## Thioredoxin reductase 3 (TXNRD3), Homo sapiens

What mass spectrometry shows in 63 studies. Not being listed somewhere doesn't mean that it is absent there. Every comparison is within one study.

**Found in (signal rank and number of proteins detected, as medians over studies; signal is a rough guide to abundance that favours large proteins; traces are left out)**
- testis [#1000 of 5700 (1 study)]
- NCI-H292 cells [#1500 of 6000 (1 study)]
- skeletal muscle [#1200 of 3700 (2 studies, 200 to 2200)]
- MIA PaCa-2 cells [#2800 of 6500 (2 studies, 1600 to 4000)]
- COR-L24 cells [#3300 of 8500 (1 study)]
- Merkel cell carcinoma xenograft tumor (Homo sapiens with Mus musculus) [#3800 of 11000 (1 study)]
- sperm [#2600 of 4500 (4 studies, 1100 to 3300)]
- HMC3 cells [#3800 of 8200 (1 study)]
- cerebral organoids [#3300 of 6100 (1 study)]
- colorectal cancer organoids [#3400 of 6200 (1 study)]
- MCF10A cells [#3500 of 6400 (2 studies, 3100 to 3900)]
- mobilized peripheral blood CD34+ cells [#4100 of 8300 (1 study)]
- PANC-1 cells [#4000 of 7800 (1 study)]
- HepG2 cells [#4200 of 8400 (2 studies, 4100 to 4200)]
- cultured breast cell line [#4200 of 6900 (1 study)]
- iPSC-derived retinal pigment epithelium [#4400 of 7600 (1 study)]
- H441 cells [#4500 of 7700 (2 studies, 4200 to 4900)]
- liver [#4300 of 7000 (2 studies, 4200 to 4400)]
- Jurkat cells [#4500 of 7600 (4 studies, 4000 to 6100)]
- MDA-MB-231 cells [#5100 of 9300 (3 studies, 2500 to 6300)]
- SKOV3-IP1 cells [#4400 of 6300 (1 study)]
- mammary xenograft tumor (Homo sapiens with Mus musculus) [#5000 of 8300 (1 study)]
- urothelial cells [#5100 of 7500 (1 study)]
- leukemic stem/progenitor cells [#5300 of 7800 (1 study)]
- kidney tubular epithelial cells [#5800 of 9200 (1 study)]
- urothelial cells (Homo sapiens with BK polyomavirus) [#5300 of 7500 (1 study)]
- HCT116 cells [#5900 of 9600 (2 studies, 4500 to 7400)]
- MDA-MB-468 cells [#5600 of 8200 (2 studies, 3700 to 7500)]
- KYSE-270 cells [#5700 of 8300 (1 study)]
- ARPE-19 cells [#5700 of 8300 (1 study)]
- HEK293 cells [#5900 of 8700 (3 studies, 5100 to 6500)]
- MCF7 cells [#6200 of 8900 (1 study)]
- D283 Med cells [#6500 of 9600 (1 study)]

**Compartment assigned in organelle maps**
- cytosol [HEK293 cells]

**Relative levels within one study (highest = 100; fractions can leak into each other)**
- HCC1569 cells 100, HCC1937 cells 89, LCC2 cells 78, MCF7 cells 75, down to HCC70 cells 47
- HCC2157 cells 100, HCC1599 cells 90, MDA-MB-231 cells 74, MDA-MB-468 cells 69, down to BT-549 cells 51
- PEER cells 100, COG-LL-394h cells 95, NALM-16 cells 94, A3 cells 89, down to CCRF-SB cells 22
- COR-L24 cells 100, KYSE-270 cells 21

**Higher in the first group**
- human HEK cells with inducible His-tagged SPG7 | doxycycline-induced SPG7 E409Q vs uninduced (DMSO) | 1.7-fold (n=5)
- proliferative early-passage human IMR90 lung fibroblasts | serum starvation (0.01% FBS, 1 day) vs complete medium | 2.1-fold (n=3)
- H9 human embryonic stem cells differentiating into induced neurons by NGN2 induction | day 2 vs day 0 of neuronal differentiation | 1.3-fold (n=2)
- human MDA-MB-231 breast cancer cells | palbociclib (7 days) vs DMSO, in serum-containing medium | 1.4-fold (n=2)
- human MDA-MB-231 breast cancer cells | palbociclib (7 days) vs DMSO, serum-free medium for the last 24 h | 1.5-fold (n=3)
- human PANC-1 pancreatic cancer cells | RMC-7977 (168 h) vs DMSO | 1.8-fold (n=3)
- human ReNcell neural stem cells differentiated into neurons | day 8 vs day 0 of neuronal induction, 2D culture | 2-fold (n=2)
- human ReNcell neural stem cells differentiated into neurons | day 18 vs day 0 of neuronal induction, 2D culture | 2.1-fold (n=2)
- human SH-SY5Y neuroblastoma cells | differentiation for 10 days vs undifferentiated, wild type | 1.7-fold (n=3)

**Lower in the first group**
- human HCT116 colorectal cancer cells | BRG1 knockout after 8 months vs early time point | 1.3-fold (n=2)
- human HEK293T cells | chronic heat stress 39 °C for 4 days vs 37 °C, wild type | 4.5-fold (n=3)
- human HEK293T cells | chronic heat stress 39 °C for 4 days vs 37 °C, Hsp90α knockout | 3.1-fold (n=3)
- human HEK293T cells | chronic heat stress 39 °C for 4 days vs 37 °C, Hsp90β knockout | 3.1-fold (n=3)
- CD34-positive hematopoietic stem cells from mobilized peripheral blood of healthy donors, expanded in vitro | 14 days on 3D PDMS scaffolds vs day 0 | 2.7-fold (n=4)
- human induced pluripotent stem cell-derived retinal pigment epithelium monolayers | 48 h after enzymatic dissociation vs undissociated monolayer | 1.4-fold (n=3)
- human RPE1 cells arrested in G1 with palbociclib | palbociclib alone (enlarged) vs palbociclib plus Torin1 for 6 days | 1.4-fold (n=3)
- human UM-Chor1 chordoma cells expressing Cas9 | TBXT-inhibiting DARPin D4 vs control DARPin E3_5, both with non-targeting sgRNA | 2.6-fold (n=3)
- human UM-Chor1 chordoma cells expressing Cas9 | TBXT-inhibiting DARPin D4 vs control DARPin E3_5, both with IGFBP3 knockout | 1.6-fold (n=3)

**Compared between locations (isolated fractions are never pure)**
- human neural stem cells | nucleus vs cytosol | 1.7-fold lower (n=4)

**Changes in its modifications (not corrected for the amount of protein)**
- S32 phosphorylation (Q86VQ6): human NCI-H358 lung cancer cells | MRTX1257 (72 h) vs DMSO | 1.4-fold higher (n=4)
- S4 phosphorylation (Q86VQ6): human OVCAR5 ovarian cancer cells | cisplatin for 24 h vs untreated, V5 control cells | 2.3-fold higher (n=4)
- S4 phosphorylation (Q86VQ6): human OVCAR5 ovarian cancer cells | cisplatin for 24 h vs untreated, V5-CT45 cells | 2.1-fold higher (n=4)
- S4 phosphorylation (Q86VQ6): human retinal pigment epithelial cells | USP7 inhibitor (4 h) vs untreated | 1.4-fold lower (n=2)
- S42 phosphorylation (Q86VQ6): human NCI-H358 lung cancer cells | MRTX1257 (72 h) vs DMSO | 1.4-fold higher (n=4)
- S42 phosphorylation (Q86VQ6): human pluripotent stem cells differentiating into cerebral organoids | 8 days vs 0 min of differentiation | 1.3-fold higher (n=4)